## LHCSR1 – Light-harvesting complex stress-related protein 1, chloroplastic in Chlamydomonas reinhardtii

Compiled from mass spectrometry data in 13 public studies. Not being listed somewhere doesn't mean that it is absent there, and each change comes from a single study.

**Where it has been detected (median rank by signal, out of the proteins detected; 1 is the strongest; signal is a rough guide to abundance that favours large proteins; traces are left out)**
- cultured cells: rank 960 of 2800 (11 studies, middle half 270 to 1300)

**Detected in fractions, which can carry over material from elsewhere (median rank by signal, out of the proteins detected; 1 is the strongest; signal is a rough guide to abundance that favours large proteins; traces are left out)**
- chloroplasts, thylakoid membranes: rank 64 of 380 (1 study)
- chloroplasts, low-density membrane: rank 54 of 210 (1 study)
- thylakoids, BN-PAGE gel region: rank 160 of 820 (1 study)

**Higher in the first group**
- high light for 24 h vs normal light — Chlamydomonas reinhardtii cells grown photoautotrophically in TP medium (strains CC-124, CC-125 and CC-4375 IFT46::YFP) — 5.6x (n=12)

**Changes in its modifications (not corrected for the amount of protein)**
- T161 phosphorylation (Cre08.g367400.t1.1): high light for 24 h vs normal light — Chlamydomonas reinhardtii cells grown photoautotrophically in TP medium (strains CC-124, CC-125 and CC-4375 IFT46::YFP) — 3x higher (n=12)